== Targeted HILIC metabolite panel in resting human cerebrospinal fluid from young adults ==

Cerebrospinal fluid was taken at rest from healthy young adult volunteers who were not on medication, as the baseline of an endurance-exercise study. The metabolites were measured with a targeted HILIC LC-MS/MS panel in multiple reaction monitoring mode. Values are peak areas, and these depend on how readily each compound ionizes as well as on how much of it is present.

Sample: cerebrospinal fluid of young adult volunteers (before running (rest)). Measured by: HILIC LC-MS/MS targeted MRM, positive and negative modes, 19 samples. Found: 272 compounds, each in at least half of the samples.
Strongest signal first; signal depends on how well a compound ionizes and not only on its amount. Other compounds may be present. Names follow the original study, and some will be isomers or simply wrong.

Lactic acid
Leucine
Acetoacetic acid
Creatinine
Acetylcarnitine
Isoleucine
2-Oxobutanoic acid
Creatine
Ethanolamine
Citric acid
Lysine
Phenylalanine
Methionine
2-Hydroxy-3-methylbutyric acid
Glycerol
CAR 3:0
Glutamine
Homogentisic acid
Urea
Histidine
Pipecolic acid
Alanine
Adenine
Cytidine
myo-Inositol
Cysteamine
1-Methyladenosine
Uric acid
1-Methylhistidine
Dimethylglycine
CAR 5:0
Pyruvic acid
Xanthine
CAR 4:0
Fumaric acid
Tryptophan
7-Methylguanine
Ribose 5-phosphate
Choline
Arginine
CAR 5:0;O
Glutamic acid
N-Acetylputrescine
Benzoic acid
Glucose
Dimethylarginine
N-Acetylserine
Ketoleucine
Nicotinamide
N-Acetylaspartylglutamic acid
Malic acid
Glutarylcarnitine
Taurine
S-Methylcysteine
Threonine
Malonic acid
Uridine
PA 18:1_18:1
Serotonin
Itaconic acid
Cholesteryl sulfate
5'-Methylthioadenosine
PC 16:0/18:1
Carnitine
Homoarginine
Sarcosine
Adenosine
4-Hydroxybenzoic acid
Hypoxanthine
cis-Aconitic acid
PC 16:0/16:0
Homovanillic acid
Histamine
Proline
Serine
Dopamine
Cer 18:1;O2/16:2;O
CAR 5:1
2-Methylcitric acid
Cholesterol
O-Acetylserine
Cytosine
Phenylacetylglutamine
Inosine
4-Aminobenzoic acid
Betaine
Nicotinamide riboside
CAR 3:0;DC
Glyceric acid
PC 36:1
Ascorbic acid
Purine
Glycerophosphocholine
CAR 6:0;O2
Gluconic acid
Androsterone sulfate
N-Acetylaspartic acid
Succinic acid
Picolinic acid
Oxaloacetic acid
Pseudouridine
CAR 8:0
CAR 10:0
Citrulline
Octulose monophosphate
Ureidopropionic acid
Dehydroascorbic acid
Asparagine
PI 38:4
Phosphorylcholine
Docosahexaenoic acid
AICAR
HexCer 18:1;O2/24:1
Quinolinic acid
Pantothenic acid
CAR 6:0
CAR 6:0;OH
PE O-38:5
N-Acetylornithine
PA 16:0_16:0
Pyroglutamic acid
CAR 8:1
CAR 10:1
beta-Alanine
N-alpha-Acetylarginine
Saccharopine
Lathosterol
Kynurenine
2-Oxoisovaleric acid
PE O-40:6
Cer 18:1;O2/16:0
Imidazoleacetic acid
EPA
Ornithine
PC 30:0
Hexose disaccharide
Hydroxyisocaproic acid
Phenyllactic acid
1-Pyrroline-5-carboxylic acid
Glycerol 3-phosphate
CAR 18:2;O
LPC 18:0
N-Acetylglutamic acid
5-Methyltetrahydrofolic acid
Tyrosine
Indoxyl sulfate
PC 18:0/18:2
4-Hydroxyphenyllactic acid
PE O-36:4
1-Deoxysphingosine
Palmitoylethanolamide
Uracil
13-HODE
Cer 18:1;O2/18:1
24,25-Dihydrolanosterol
Xanthosine
4-Pyridoxic acid
Arachidonic acid
CL 18:2_18:2_18:1_18:1
CAR 7:0;diacid
PC 18:0/20:3
Hydroxyproline
Tiglylglycine
Spermidine
CAR 18:1;O
Vitamin K2
Agmatine
Hippuric acid
2,3-Bisphosphoglyceric acid
CAR 12:1
PGF2alpha
CAR 14:0
Orotic acid
CAR 16:0
4-Hydroxyphenylpyruvic acid
CAR 12:0
PE 36:2
CAR 14:1;OH
Glyceraldehyde 3-phosphate
Ergothioneine
CAR 12:0;O
2-Keto-gluconic acid
PC 32:2
PC 40:6
PE O-38:6
Cer 18:1;O2/16:1;O
Gluconolactone
CAR 18:1
Cer 18:1;O2/18:0;O
gamma-Glutamylalanine
Cer 18:1;O2/24:1
CAR 18:0
PI 36:4
alpha-Tocopherol
PC 36:0
Cortisol
Riboflavin
PC O-36:4
2-Aminooctanoic acid
PC 16:0/20:4
PA 16:0_16:1
PC 38:5
Guanosine
BMP 18:1_16:0
CAR 16:1
PC 32:1
HexCer 18:1;O2/24:0
Glyoxylic acid
PI 38:3
PC 16:0/18:2
PI 38:5
CAR 18:2
PE 36:1
HexCer 18:1;O2/22:0
Cer 18:1;O2/16:1
Methionine sulfoxide
CL 18:2_18:2_16:1_16:1
Cer 18:1;O2/20:0
PA 18:0_18:1
HexCer 18:1;O2/16:0
Glycylproline
Cer 18:1;O2/24:0;O
Cer 18:1;O2/16:0;O
MHPG sulfate
GABA
CL 18:2_18:2_18:2_18:2
Cortisone
N-Methylphenethylamine
Linoleic acid
PI 36:2
Glycine
Cer 18:1;O2/22:0
AMP
PC 16:0/22:6
PE 20:4_18:1
PE 36:4
Oxalic acid
Hypotaurine
PA 16:1_18:1
Cer 18:1;O2/16:2
PS 18:0_18:1
PE 34:1
Cer 18:1;O2/24:0
Glycochenodeoxycholic acid
Deoxyguanosine
cAMP
LPC 16:0
Oleic acid
PE 34:2
HexCer 18:1;O2/20:0
PI 36:1
Cer 18:1;O2/24:2
BMP 18:1_18:1
Carbamoylaspartic acid
BMP 18:1_18:2
Phosphoenolpyruvic acid
Glycocholic acid
PA 18:0_16:1
PS 34:1
PE 18:0_18:0
Palmitoylcholine
CL 18:2_18:2_18:2_18:1
CL 18:2_18:2_18:2_16:1
PA 16:1_16:1
Thiamine monophosphate
PS 18:0_20:4
Aldosterone
PS 36:2
GMP
CL 18:2_18:1_18:1_20:4
dAMP
Estriol

Lactate, branched-chain amino acids, the ketone body acetoacetate, creatine, creatinine and acetylcarnitine head the list, consistent with CSF as a low-protein fluid drawing on plasma and brain energy metabolism. Because ranks are based on peak area, strongly ionizing compounds can rank above more abundant ones, as glucose low in the list shows. Many phospholipids, ceramides and cardiolipins were detected only at trace signal.